# Rattus norvegicus Slc4a1ap Solute carrier family 4 member 1 adaptor protein

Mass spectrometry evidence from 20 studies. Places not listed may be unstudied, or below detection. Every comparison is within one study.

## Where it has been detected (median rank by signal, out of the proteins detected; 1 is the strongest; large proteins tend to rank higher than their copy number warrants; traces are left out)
* PC12 cells: rank 810 of 3900 (1 study)
* spermatids: rank 1300 of 4200 (1 study)
* spermatocytes: rank 1400 of 4300 (1 study)
* INS-1E cells: rank 2900 of 10000 (1 study)
* R28 cells: rank 2000 of 4200 (1 study)
* testis: rank 2400 of 5600 (1 study)
* Sertoli cells: rank 2400 of 4400 (1 study)
* liver: rank 2700 of 5600 (2 studies, 1000 to 4300)
* heart primordium: rank 3100 of 7200 (1 study)
* neurointermediate lobe of pituitary: rank 3100 of 7000 (1 study)
* primitive heart tube: rank 3500 of 7100 (1 study)
* NR8383 cells: rank 3200 of 6000 (1 study)
* thymus: rank 2600 of 3800 (1 study)
* heart: rank 3500 of 6700 (1 study)
* INS-1 cells: rank 3000 of 5000 (1 study)
* hippocampus: rank 4000 of 8500 (2 studies, 3900 to 4100)
* frontal cortex: rank 3700 of 6700 (1 study)
* kidney: rank 4600 of 7600 (2 studies, 4000 to 5100)
* lung: rank 4800 of 7600 (2 studies, 3500 to 6100)

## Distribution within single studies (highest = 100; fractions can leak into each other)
* testis 100, lung 49, kidney 38
* fractions of INS-1E cells: cytoplasm 100, whole 95, membranes 93, nucleus 44

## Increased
* membrane-enriched fraction of rat L6 myoblast cell line differentiated into myotubes | 7-day myotubes vs undifferentiated myoblasts | 1.3x (n=3)

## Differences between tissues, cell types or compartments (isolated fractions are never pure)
* Rattus norvegicus INS-1E cells | nucleus vs total lysate | 2.2x lower (n=3)
* Rattus norvegicus | testis vs kidney | 2.6x higher (n=4)

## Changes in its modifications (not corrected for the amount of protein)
* S258 phosphorylation (D3ZTF1): rat cardiac cells in an in vitro model of myocardial hypertrophy and fibrosis | myocardial hypertrophy and fibrosis model vs control | 2.4x lower (n=3)